Title: CHLRE_07g336200v5, ubiquitinyl hydrolase 1 in Chlamydomonas reinhardtii

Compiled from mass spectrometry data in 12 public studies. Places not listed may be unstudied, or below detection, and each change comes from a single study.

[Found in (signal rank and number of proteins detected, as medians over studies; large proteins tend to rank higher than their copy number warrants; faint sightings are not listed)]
* cultured cells: no. 1300 of 3000 (11 studies, middle half 1000 to 1600)

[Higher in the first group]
* Chlamydomonas reinhardtii cells grown photoautotrophically in TP medium (strains CC-124, CC-125 and CC-4375 IFT46::YFP) | high light for 24 h vs normal light | 1.5-fold (n=12)
* Chlamydomonas reinhardtii CC-4349 cells grown photoautotrophically | very low CO2 (24 h) vs high CO2, in wild type | 2.3-fold (n=6)